**Protein content of serum-starved mouse Y1 adrenocortical tumour cells [1-261 of 3397]**

Y1 is a mouse adrenocortical tumour cell line that carries an amplified Ras gene, and it enters senescence rather than dividing when treated with the mitogen FGF-2. These cells were grown in serum-containing medium and then serum-starved for 48 hours. Whole-cell lysates were taken just before any stimulation, and their proteins were measured by label-free mass spectrometry.

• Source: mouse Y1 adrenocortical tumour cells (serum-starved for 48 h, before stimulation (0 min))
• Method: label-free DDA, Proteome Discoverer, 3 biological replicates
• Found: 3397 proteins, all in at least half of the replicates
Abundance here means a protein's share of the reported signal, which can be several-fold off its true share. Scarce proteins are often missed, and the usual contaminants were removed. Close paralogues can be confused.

| gene name | protein name | share (ppm) |
| --- | --- | --- |
| H2bc14 | Histone H2B type 1-M | 31000 |
| Actb | Actin, cytoplasmic 1 | 30000 |
| Hspd1 | 60 kDa heat shock protein, mitochondrial | 24000 |
| Vim | Vimentin | 23000 |
| Atp5f1b | ATP synthase F(1) complex catalytic subunit beta, mitochondrial | 17000 |
| Atp5f1a | ATP synthase F(1) complex subunit alpha, mitochondrial | 17000 |
| H4c1 | Histone H4 | 16000 |
| Mdh2 | Malate dehydrogenase, mitochondrial | 15000 |
| H2ac13 | Histone H2A type 1-I | 13000 |
| Gapdh | Glyceraldehyde-3-phosphate dehydrogenase | 12000 |
| Pdia3 | Protein disulfide-isomerase A3 | 12000 |
| Hsp90ab1 | Heat shock protein HSP 90-beta | 11000 |
| Hspa5 | Endoplasmic reticulum chaperone BiP | 11000 |
| Hspa8 | Heat shock cognate 71 kDa protein | 11000 |
| Eef1a1 | Elongation factor 1-alpha 1 | 11000 |
| H2ax | Histone H2AX | 10000 |
| Eef2 | Elongation factor 2 | 9500 |
| Slc25a5 | ADP/ATP translocase 2 | 7500 |
| H3c1 | Histone H3.1 | 7400 |
| Eno1 | Alpha-enolase | 7300 |
| H1-2 | Histone H1.2 | 6600 |
| Pkm | Pyruvate kinase PKM | 6300 |
| Serpinh1 | Serpin H1 | 6200 |
| Hspa9 | Stress-70 protein, mitochondrial | 6200 |
| Ppia | Peptidyl-prolyl cis-trans isomerase A | 5800 |
| Hspe1 | 10 kDa heat shock protein, mitochondrial | 5700 |
| P4hb | Protein disulfide-isomerase | 5500 |
| Hsp90b1 | Endoplasmin | 5200 |
| Tubb5 | Tubulin beta-5 chain | 5000 |
| Aldh2 | Aldehyde dehydrogenase, mitochondrial | 5000 |
| Tkt | Transketolase | 4600 |
| Ncl | Nucleolin | 4500 |
| Lmna | Prelamin-A/C | 4300 |
| Hnrnpa2b1 | Heterogeneous nuclear ribonucleoproteins A2/B1 | 4100 |
| Tuba1b | Tubulin alpha-1B chain | 4100 |
| Npm1 | Nucleophosmin | 3800 |
| Got2 | Aspartate aminotransferase, mitochondrial | 3700 |
| Gstm1 | Glutathione S-transferase Mu 1 | 3600 |
| Plec | Plectin | 3500 |
| Aifm1 | Apoptosis-inducing factor 1, mitochondrial | 3500 |
| Hnrnpu | Heterogeneous nuclear ribonucleoprotein U | 3500 |
| Cs | Citrate synthase, mitochondrial | 3400 |
| Vcp | Transitional endoplasmic reticulum ATPase | 3300 |
| Vdac1 | Non-selective voltage-gated ion channel VDAC1 | 3300 |
| Hnrnpa3 | Heterogeneous nuclear ribonucleoprotein A3 | 3100 |
| Maoa | Amine oxidase [flavin-containing] A | 2900 |
| Hsp90aa1 | Heat shock protein HSP 90-alpha | 2900 |
| Tufm | Elongation factor Tu, mitochondrial | 2800 |
| Cltc | Clathrin heavy chain 1 | 2800 |
| Anxa2 | Annexin A2 | 2800 |
| Phb1 | Prohibitin 1 | 2800 |
| Rps4x | Small ribosomal subunit protein eS4 | 2700 |
| Acat1 | Acetyl-CoA acetyltransferase, mitochondrial | 2700 |
| Pgk1 | Phosphoglycerate kinase 1 | 2600 |
| Cyp11a1 | Cholesterol side-chain cleavage enzyme, mitochondrial | 2600 |
| Hist2h2aa1 | Histone H2A type 2-A | 2600 |
| Fdxr | NADPH:adrenodoxin oxidoreductase, mitochondrial | 2600 |
| Hnrnpa1 | Heterogeneous nuclear ribonucleoprotein A1 | 2500 |
| Phb2 | Prohibitin-2 | 2500 |
| Rps6 | Small ribosomal subunit protein eS6 | 2500 |
| Oat | Ornithine aminotransferase, mitochondrial | 2400 |
| Rpl4 | Large ribosomal subunit protein uL4 | 2400 |
| Aldoa | Fructose-bisphosphate aldolase A | 2400 |
| Cox5a | Cytochrome c oxidase subunit 5A, mitochondrial | 2400 |
| Pgam1 | Phosphoglycerate mutase 1 | 2400 |
| Fasn | Fatty acid synthase | 2300 |
| Ogdh | 2-oxoglutarate dehydrogenase complex component E1 | 2300 |
| Nme2 | Nucleoside diphosphate kinase B | 2300 |
| Atp1a1 | Sodium/potassium-transporting ATPase subunit alpha-1 | 2300 |
| Hnrnpk | Heterogeneous nuclear ribonucleoprotein K | 2300 |
| Immt | MICOS complex subunit Mic60 | 2300 |
| Atp5po | ATP synthase peripheral stalk subunit OSCP, mitochondrial | 2300 |
| Myh9 | Myosin-9 | 2300 |
| Cyb5r3 | NADH-cytochrome b5 reductase 3 | 2300 |
| Tpi1 | Triosephosphate isomerase | 2300 |
| Hnrnpm | Heterogeneous nuclear ribonucleoprotein M | 2200 |
| Cfl1 | Cofilin-1 | 2200 |
| Ganab | Neutral alpha-glucosidase AB | 2200 |
| Rps3 | Small ribosomal subunit protein uS3 | 2100 |
| Acta1 | Actin, alpha skeletal muscle | 2100 |
| Canx | Calnexin | 2100 |
| Pdia6 | Protein disulfide-isomerase A6 | 2100 |
| Rpl7 | Large ribosomal subunit protein uL30 | 2100 |
| Idh2 | Isocitrate dehydrogenase [NADP], mitochondrial | 2100 |
| Ldha | L-lactate dehydrogenase A chain | 2100 |
| Kras | GTPase KRas | 2000 |
| Prdx1 | Peroxiredoxin-1 | 2000 |
| Pdia4 | Protein disulfide-isomerase A4 | 2000 |
| Mybbp1a | Myb-binding protein 1A | 2000 |
| Calr | Calreticulin | 1900 |
| Rps3a | Small ribosomal subunit protein eS1 | 1900 |
| Idh3a | Isocitrate dehydrogenase [NAD] subunit alpha, mitochondrial | 1900 |
| Aco2 | Aconitate hydratase, mitochondrial | 1900 |
| Por | NADPH--cytochrome P450 reductase | 1800 |
| Eef1g | Elongation factor 1-gamma | 1800 |
| Oxct1 | Succinyl-CoA:3-ketoacid coenzyme A transferase 1, mitochondrial | 1800 |
| Ephx1 | Epoxide hydrolase 1 | 1800 |
| Lgals1 | Galectin-1 | 1800 |
| Prdx3 | Thioredoxin-dependent peroxide reductase, mitochondrial | 1800 |
| Hadha | Trifunctional enzyme subunit alpha, mitochondrial | 1800 |
| Ctsd | Cathepsin D | 1800 |
| Atp5f1c | ATP synthase F(1) complex subunit gamma, mitochondrial | 1800 |
| Rpl3 | Large ribosomal subunit protein uL3 | 1800 |
| Etfb | Electron transfer flavoprotein subunit beta | 1800 |
| Rpl7a | Large ribosomal subunit protein eL8 | 1800 |
| Ddx5 | Probable ATP-dependent RNA helicase DDX5 | 1800 |
| Slc25a4 | ADP/ATP translocase 1 | 1800 |
| Etfa | Electron transfer flavoprotein subunit alpha, mitochondrial | 1700 |
| Rpl6 | Large ribosomal subunit protein eL6 | 1700 |
| Taldo1 | Transaldolase | 1700 |
| Rpsa | Small ribosomal subunit protein uS2 | 1700 |
| Ran | GTP-binding nuclear protein Ran | 1700 |
| Lmnb1 | Lamin-B1 | 1700 |
| Glud1 | Glutamate dehydrogenase 1, mitochondrial | 1700 |
| Anxa5 | Annexin A5 | 1700 |
| Sfpq | Splicing factor, proline- and glutamine-rich | 1600 |
| H1-5 | Histone H1.5 | 1600 |
| Eif4a1 | Eukaryotic initiation factor 4A-I | 1600 |
| Dld | Dihydrolipoyl dehydrogenase, mitochondrial | 1600 |
| Mtco2 | Cytochrome c oxidase subunit 2 | 1600 |
| Rps9 | Small ribosomal subunit protein uS4 | 1600 |
| Hyou1 | Hypoxia up-regulated protein 1 | 1600 |
| Ppib | Peptidyl-prolyl cis-trans isomerase B | 1600 |
| Fbl | rRNA 2'-O-methyltransferase fibrillarin | 1600 |
| Rps8 | Small ribosomal subunit protein eS8 | 1500 |
| Slc25a3 | Solute carrier family 25 member 3 | 1500 |
| Atp2a2 | Sarcoplasmic/endoplasmic reticulum calcium ATPase 2 | 1500 |
| Cct2 | T-complex protein 1 subunit beta | 1500 |
| Lrpprc | Leucine-rich PPR motif-containing protein, mitochondrial | 1500 |
| Slc25a13 | Electrogenic aspartate/glutamate antiporter SLC25A13, mitochondrial | 1500 |
| Uqcrc2 | Cytochrome b-c1 complex subunit 2, mitochondrial | 1500 |
| Hnrnpc | Heterogeneous nuclear ribonucleoproteins C1/C2 | 1400 |
| Trap1 | Heat shock protein 75 kDa, mitochondrial | 1400 |
| Pfn1 | Profilin-1 | 1400 |
| Rack1 | Small ribosomal subunit protein RACK1 | 1400 |
| Rpn1 | Dolichyl-diphosphooligosaccharide--protein glycosyltransferase subunit 1 | 1400 |
| Cox4i1 | Cytochrome c oxidase subunit 4 isoform 1, mitochondrial | 1400 |
| Actn4 | Alpha-actinin-4 | 1400 |
| Hadh | Hydroxyacyl-coenzyme A dehydrogenase, mitochondrial | 1400 |
| H2az1 | Histone H2A.Z | 1400 |
| Ckap4 | Cytoskeleton-associated protein 4 | 1400 |
| Dhx9 | ATP-dependent RNA helicase A | 1400 |
| Vdac2 | Non-selective voltage-gated ion channel VDAC2 | 1400 |
| Uqcrc1 | Cytochrome b-c1 complex subunit 1, mitochondrial | 1300 |
| Ddx39b | Spliceosome RNA helicase Ddx39b | 1300 |
| Rpl8 | Large ribosomal subunit protein uL2 | 1300 |
| Hibadh | 3-hydroxyisobutyrate dehydrogenase, mitochondrial | 1300 |
| Rps7 | Small ribosomal subunit protein eS7 | 1300 |
| Cct4 | T-complex protein 1 subunit delta | 1300 |
| Rpl10 | Large ribosomal subunit protein uL16 | 1300 |
| Tcp1 | T-complex protein 1 subunit alpha | 1300 |
| Acot9 | Acyl-coenzyme A thioesterase 9, mitochondrial | 1300 |
| Rplp0 | Large ribosomal subunit protein uL10 | 1300 |
| Acaa2 | 3-ketoacyl-CoA thiolase, mitochondrial | 1300 |
| Rps2 | Small ribosomal subunit protein uS5 | 1300 |
| Hmgb1 | High mobility group protein B1 | 1300 |
| Ak2 | Adenylate kinase 2, mitochondrial | 1300 |
| Sdha | Succinate dehydrogenase [ubiquinone] flavoprotein subunit, mitochondrial | 1200 |
| Cct3 | T-complex protein 1 subunit gamma | 1200 |
| Rpl26 | Large ribosomal subunit protein uL24 | 1200 |
| Hnrnpab | Heterogeneous nuclear ribonucleoprotein A/B | 1200 |
| Fh | Fumarate hydratase, mitochondrial | 1200 |
| Hnrnpl | Heterogeneous nuclear ribonucleoprotein L | 1200 |
| Rplp2 | Large ribosomal subunit protein P2 | 1200 |
| Rpl10a | Large ribosomal subunit protein uL1 | 1200 |
| Aldh18a1 | Delta-1-pyrroline-5-carboxylate synthase | 1200 |
| Acads | Short-chain specific acyl-CoA dehydrogenase, mitochondrial | 1200 |
| Rps11 | Small ribosomal subunit protein uS17 | 1200 |
| Rpl18 | Large ribosomal subunit protein eL18 | 1200 |
| Rpl23a | Large ribosomal subunit protein uL23 | 1100 |
| Rpl13 | Large ribosomal subunit protein eL13 | 1100 |
| Rpl27 | Large ribosomal subunit protein eL27 | 1100 |
| H1-4 | Histone H1.4 | 1100 |
| Macroh2a1 | Core histone macro-H2A.1 | 1100 |
| Nono | Non-POU domain-containing octamer-binding protein | 1100 |
| Rps16 | Small ribosomal subunit protein uS9 | 1100 |
| Gpi | Glucose-6-phosphate isomerase | 1100 |
| Rps18 | Small ribosomal subunit protein uS13 | 1100 |
| Atp5pd | ATP synthase peripheral stalk subunit d, mitochondrial | 1100 |
| Nop56 | Nucleolar protein 56 | 1100 |
| Prdx4 | Peroxiredoxin-4 | 1100 |
| Cct8 | T-complex protein 1 subunit theta | 1100 |
| Sptbn1 | Spectrin beta chain, non-erythrocytic 1 | 1100 |
| Gars1 | Glycine--tRNA ligase | 1000 |
| Acadl | Long-chain specific acyl-CoA dehydrogenase, mitochondrial | 1000 |
| Stip1 | Stress-induced-phosphoprotein 1 | 1000 |
| Cct5 | T-complex protein 1 subunit epsilon | 1000 |
| Rpl23 | Large ribosomal subunit protein uL14 | 1000 |
| Slc25a24 | Mitochondrial adenyl nucleotide antiporter SLC25A24 | 1000 |
| Rps13 | Small ribosomal subunit protein uS15 | 1000 |
| Acadm | Medium-chain specific acyl-CoA dehydrogenase, mitochondrial | 1000 |
| Rpl5 | Large ribosomal subunit protein uL18 | 1000 |
| Rpl14 | Large ribosomal subunit protein eL14 | 1000 |
| Hsd17b4 | Peroxisomal multifunctional enzyme type 2 | 1000 |
| Cct6a | T-complex protein 1 subunit zeta | 1000 |
| Rpl15 | Large ribosomal subunit protein eL15 | 990 |
| Aldh1a1 | Aldehyde dehydrogenase 1A1 | 990 |
| Hadhb | Trifunctional enzyme subunit beta, mitochondrial | 990 |
| Msn | Moesin | 990 |
| Nnt | NAD(P) transhydrogenase, mitochondrial | 980 |
| Snd1 | Staphylococcal nuclease domain-containing protein 1 | 980 |
| Suclg1 | Succinate--CoA ligase [ADP/GDP-forming] subunit alpha, mitochondrial | 970 |
| Tmed10 | Transmembrane emp24 domain-containing protein 10 | 960 |
| Calu | Calumenin | 950 |
| Numa1 | Nuclear mitotic apparatus protein 1 | 940 |
| Slc25a12 | Electrogenic aspartate/glutamate antiporter SLC25A12, mitochondrial | 930 |
| Rap1b | Ras-related protein Rap-1b | 930 |
| Cct7 | T-complex protein 1 subunit eta | 920 |
| Lrrc59 | Leucine-rich repeat-containing protein 59 | 920 |
| Atp5pb | ATP synthase peripheral stalk subunit b, mitochondrial | 910 |
| Serpinb6 | Serpin B6 | 900 |
| Prkcsh | Glucosidase 2 subunit beta | 890 |
| Ahcy | Adenosylhomocysteinase | 870 |
| Cox5b | Cytochrome c oxidase subunit 5B, mitochondrial | 860 |
| Eif5a | Eukaryotic translation initiation factor 5A-1 | 860 |
| Rps12 | Small ribosomal subunit protein eS12 | 860 |
| Ddx3x | ATP-dependent RNA helicase DDX3X | 850 |
| Hspa4 | Heat shock 70 kDa protein 4 | 850 |
| Acly | ATP-citrate synthase | 830 |
| Lonp1 | Lon protease homolog, mitochondrial | 830 |
| Ptbp1 | Polypyrimidine tract-binding protein 1 | 830 |
| Pabpc1 | Polyadenylate-binding protein 1 | 830 |
| Rbmxl1 | RNA binding motif protein, X-linked-like-1 | 820 |
| Cox6b1 | Cytochrome c oxidase subunit 6B1 | 820 |
| Rps15a | Small ribosomal subunit protein uS8 | 820 |
| Rrbp1 | Ribosome-binding protein 1 | 820 |
| Rps25 | Small ribosomal subunit protein eS25 | 820 |
| Gdi2 | Rab GDP dissociation inhibitor beta | 810 |
| Acadvl | Very long-chain specific acyl-CoA dehydrogenase, mitochondrial | 810 |
| Acsf2 | Medium-chain acyl-CoA ligase ACSF2, mitochondrial | 800 |
| Sptan1 | Spectrin alpha chain, non-erythrocytic 1 | 800 |
| Ywhag | 14-3-3 protein gamma | 800 |
| Anxa1 | Annexin A1 | 800 |
| Hnrnph1 | Heterogeneous nuclear ribonucleoprotein H | 800 |
| Idh3g | Isocitrate dehydrogenase [NAD] subunit gamma 1, mitochondrial | 800 |
| Ddost | Dolichyl-diphosphooligosaccharide--protein glycosyltransferase 48 kDa subunit | 800 |
| Rps19 | Small ribosomal subunit protein eS19 | 800 |
| Itgb1 | Integrin beta-1 | 790 |
| Rpl11 | Large ribosomal subunit protein uL5 | 790 |
| Rac1 | Ras-related C3 botulinum toxin substrate 1 | 790 |
| Pck2 | Phosphoenolpyruvate carboxykinase [GTP], mitochondrial | 790 |
| Dlat | Dihydrolipoyllysine-residue acetyltransferase component of pyruvate dehydrogenase complex, mitochondrial | 790 |
| Srsf1 | Serine/arginine-rich splicing factor 1 | 780 |
| Dync1h1 | Cytoplasmic dynein 1 heavy chain 1 | 780 |
| Rpl9 | Large ribosomal subunit protein uL6 | 780 |
| Pdhb | Pyruvate dehydrogenase E1 component subunit beta, mitochondrial | 770 |
| Snrnp200 | U5 small nuclear ribonucleoprotein 200 kDa helicase | 770 |
| Phgdh | D-3-phosphoglycerate dehydrogenase | 770 |
| Gusb | Beta-glucuronidase | 760 |
| Hsd17b12 | Very-long-chain 3-oxoacyl-CoA reductase | 750 |
| Sf3b3 | Splicing factor 3B subunit 3 | 750 |
| Suclg2 | Succinate--CoA ligase [GDP-forming] subunit beta, mitochondrial | 750 |
| Syncrip | Heterogeneous nuclear ribonucleoprotein Q | 750 |
| Rpl32 | Large ribosomal subunit protein eL32 | 740 |
| Rpl21 | Large ribosomal subunit protein eL21 | 740 |
| Pitrm1 | Presequence protease, mitochondrial | 740 |
| Ctsb | Cathepsin B | 740 |
| Trim28 | Transcription intermediary factor 1-beta | 730 |
| Lrp1 | Prolow-density lipoprotein receptor-related protein 1 | 730 |
| Echs1 | Enoyl-CoA hydratase, mitochondrial | 720 |
| Pgrmc1 | Membrane-associated progesterone receptor component 1 | 720 |

The most abundant proteins are the usual cell-wide ones: core and linker histones, cytoplasmic actin, vimentin, tubulins, cytosolic, ER and mitochondrial chaperones, and the subunits of mitochondrial ATP synthase. Mitochondrial enzymes such as malate dehydrogenase, citrate synthase and aldehyde dehydrogenase 2 also rank high, as does monoamine oxidase A. Values are each protein's share of the total measured protein signal, not absolute amounts.